**ykyA – Uncharacterized lipoprotein YkyA, Bacillus subtilis [P21884]**

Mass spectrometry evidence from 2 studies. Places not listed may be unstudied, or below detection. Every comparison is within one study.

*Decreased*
3% ethanol (60 min) vs untreated [Bacillus subtilis PY79 wild-type cells]: quantified only in WT untreated (n=3)
3% ethanol (60 min) vs untreated, in stressosome deletion strain [Bacillus subtilis PY79 cells with clean deletion of rsbRA-rsbS and all other stressosome components]: quantified only in Deletion untreated (n=3)
3% ethanol (60 min) vs untreated, in rsbRA/rsbS stop-codon strain [Bacillus subtilis PY79 cells with stop codons in rsbRA and rsbS and deletion of other stressosome components]: quantified only in Stop untreated (n=3)
32 h vs 8 h of biofilm growth [pellicle biofilm of Bacillus subtilis NCIB 3610]: 4.2× (n=3)